PRRX1 (Paired mesoderm homeobox protein 1) in Homo sapiens

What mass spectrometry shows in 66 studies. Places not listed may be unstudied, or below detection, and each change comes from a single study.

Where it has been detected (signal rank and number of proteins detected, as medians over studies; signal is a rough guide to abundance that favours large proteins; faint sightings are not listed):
IMR-90 cells: #840 of 7500 (1 study)
BT40 cells: #770 of 4600 (1 study)
kidney organoids: #850 of 3500 (1 study)
gingival fibroblasts (Homo sapiens with Human alphaherpesvirus 1): #1100 of 5200 (1 study)
articular chondrocytes: #1500 of 7200 (1 study)
DKFZ-BT40 cells: #1400 of 5600 (1 study)
MD55A3 cells: #1800 of 7700 (1 study)
brain: #2100 of 6300 (1 study)
SK-N-SH cells: #1700 of 3300 (1 study)
teratoma: #1800 of 3400 (1 study)
bone marrow mesenchymal stem cells: #2700 of 7100 (1 study)
dermal fibroblasts: #2500 of 5800 (6 studies, 940 to 3300)
A375 cells: #2700 of 6300 (6 studies, 1100 to 4800)
bone marrow mesenchymal progenitor cells: #2000 of 3500 (1 study)
meibomian gland carcinoma cells: #2100 of 3800 (1 study)
foreskin fibroblasts: #3000 of 7200 (1 study)
lentoid bodies: #3300 of 8700 (1 study)
skin fibroblasts: #2600 of 4500 (5 studies, 920 to 2600)
HFF-1 cells: #3300 of 7200 (2 studies, 3100 to 3500)
breast tumor: #2700 of 4900 (1 study)
fibroblasts: #3400 of 7300 (3 studies, 2000 to 5000)
tumor: #3200 of 6200 (1 study)
DKFZ-BT66 cells: #3100 of 5700 (1 study)
BJ-5ta cells: #3400 of 6400 (1 study)
melanoma: #3000 of 4800 (1 study)
U-87 MG cells: #3900 of 7900 (2 studies, 3200 to 4500)
dental pulp stem cells: #2900 of 4400 (1 study)
oral squamous cell carcinoma: #3000 of 4600 (1 study)
osteoblasts: #3900 of 7100 (1 study)
osteosarcoma cells: #3900 of 7100 (1 study)
TIG-3 cells: #3900 of 6700 (1 study)
mesenchymal stem cells: #4100 of 6900 (2 studies, 3800 to 4300)
synovial fibroblasts: #4000 of 6000 (1 study)
valve interstitial cells: #4600 of 7600 (1 study)
NB1 cells: #4900 of 8300 (2 studies, 4400 to 5400)
1BR3-hTERT cells: #4700 of 7400 (1 study)
fibroblasts (Homo sapiens with Murine respirovirus): #5000 of 7300 (1 study)

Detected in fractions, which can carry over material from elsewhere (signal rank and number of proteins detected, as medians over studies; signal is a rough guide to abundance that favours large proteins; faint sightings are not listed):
IMR-90 cells, soluble fraction: #840 of 7100 (1 study)
engineered vascular tissue, ECM-enriched extract (guanidine): #2300 of 7800 (1 study)

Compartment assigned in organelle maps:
cytosol (UniProt gives nucleus): SGBS preadipocytes

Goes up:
gemcitabine plus JNK-IN-8 vs gemcitabine alone [human A375 melanoma cells]: 1.7x (n=3)
doxycycline-induced EWSR1-FLI1 knockdown vs untreated [human CHLA-10 Ewing sarcoma cells with doxycycline-inducible EWSR1-FLI1 shRNA]: 3.1x (n=3)
embryoid body differentiation vs undifferentiated stem cells [embryoid bodies differentiated from human HS980 embryonic stem cells vs human HS980 embryonic stem cells]: 1.5x (n=3)
doxycycline-induced EWSR1-FLI1 knockdown vs untreated [human EW-22 Ewing sarcoma cells with doxycycline-inducible EWSR1-FLI1 shRNA]: 3x (n=3)
doxycycline-induced EWSR1-ERG knockdown vs untreated [human EW-3 Ewing sarcoma cells with doxycycline-inducible EWSR1-ERG shRNA]: 2.3x (n=3)
doxycycline-induced SPG7 E409Q vs uninduced (DMSO) [human HEK cells with inducible His-tagged SPG7]: 2.2x (n=5)
10 µM TBBPA vs DMSO (8 days) [in vitro differentiated human SGBS adipocytes]: 1.8x (n=4)
10 µM TCBPA vs DMSO (8 days) [in vitro differentiated human SGBS adipocytes]: 3x (n=4)

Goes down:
vemurafenib (24 h) vs untreated [human A375 melanoma cells]: 1.6x (n=3)
riboflavin-deficient vs 1 µM riboflavin medium, 96 h [human A375 melanoma cells]: 1.6x (n=5)
riboflavin-deficient vs 1 µM riboflavin medium, 144 h [human A375 melanoma cells]: 3.9x (n=5)
CR-1-31-B (10 nM, 36 h) vs DMSO [human A375 melanoma cells]: 5.6x (n=4)
BRAF-inhibitor-resistant A375R vs parental A375, both DMSO-treated [BRAF-inhibitor-resistant human A375R melanoma cells selected with PLX4032 vs human A375 melanoma cells]: 3.6x (n=4)
adrenocortical tumour vs normal adrenal tissue [adrenal gland tissue from children]: 1.8x (n=32)
osteogenic induction for 14 days vs growth medium (day 0), mock control cells [human ASC/TERT1 adipose-derived mesenchymal stem cells carrying an empty vector]: 1.7x (n=3)
rosiglitazone vs solvent control [adipocytes differentiated in culture from stromal vascular fraction cells of human subcutaneous adipose tissue]: 2x (n=7)
HSV-1 infection 36 h vs 0 h [human gingival fibroblasts cultured in vitro]: 2.6x (n=3)
HSV-1 infection 48 h vs 0 h [human gingival fibroblasts cultured in vitro]: 2.2x (n=3)
HSV-1 infection 72 h vs 0 h [human gingival fibroblasts cultured in vitro]: 1.6x (n=3)
HCMV infection (72 h) vs mock, in wild-type cells [human HFF-1 foreskin fibroblasts]: 2x (n=4)
HCMV infection (72 h) vs mock, in ZAP knockout cells [human HFF-1 foreskin fibroblasts]: 1.8x (n=4)
vaccinia virus 6 h vs 18 h mock [human HFFF-TERT fibroblasts]: 1.5x (n=3)
vaccinia virus 8 h vs 18 h mock [human HFFF-TERT fibroblasts]: 1.6x (n=3)
vaccinia virus 12 h vs 18 h mock [human HFFF-TERT fibroblasts]: 1.9x (n=3)
vaccinia virus 18 h vs 18 h mock [human HFFF-TERT fibroblasts]: 2.1x (n=3)
replicative senescent vs proliferative [NP-40-soluble fraction of human IMR90 lung fibroblasts]: 1.6x (n=4)
replicative senescent vs proliferative, both ATP-supplemented [NP-40-soluble fraction of human IMR90 lung fibroblasts]: 2x (n=4)
serum starvation (0.01% FBS, 1 day) vs complete medium [proliferative early-passage human IMR90 lung fibroblasts]: 1.7x (n=3)
replicative senescence vs proliferative cells [human IMR90 lung fibroblasts]: 1.6x (n=4)
replicative senescence vs proliferative [human IMR90 lung fibroblasts]: 1.6x (n=4)
iPSC 201B7 vs parental dermal fibroblasts [human induced pluripotent stem cells 201B7 vs human dermal fibroblasts HDF1388 in culture]: quantified only in Fibroblasts (n=3)
PUM2 siRNA vs non-targeting siRNA [human KGN granulosa tumor cells]: 1.6x (n=3)
rosiglitazone vs DMSO (8 days) [in vitro differentiated human SGBS adipocytes]: 1.6x (n=3)
differentiation for 10 days vs undifferentiated, wild type [human SH-SY5Y neuroblastoma cells]: 3.6x (n=3)
West Nile virus infection vs mock [human SK-N-SH neuroblastoma cells]: 4.1x (n=3)
acidic pH 6.4 vs pH 7.4, both in hypoxia [human SW1222 colorectal cancer cells]: quantified only in hypoxia pH 7.4 (n=3)

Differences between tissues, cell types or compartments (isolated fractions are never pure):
fibroblasts vs iPSCs [Homo sapiens]: 6.4x higher (n=3)

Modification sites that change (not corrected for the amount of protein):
S169 phosphorylation (P54821): okadaic acid vs untreated [human retinal pigment epithelial cells]: 2.4x higher (n=3)
S21 phosphorylation (P54821): 10% serum (10 min) vs untreated [human cardiac myocytes (HCM) in culture]: 2x lower (n=4)
S21 phosphorylation (P54821): monkeypox virus infection (12 h) vs mock [human foreskin fibroblast HFF-1 cells]: 1.7x lower (n=5)
S21 phosphorylation (P54821): okadaic acid vs untreated [human retinal pigment epithelial cells]: 1.4x higher (n=3)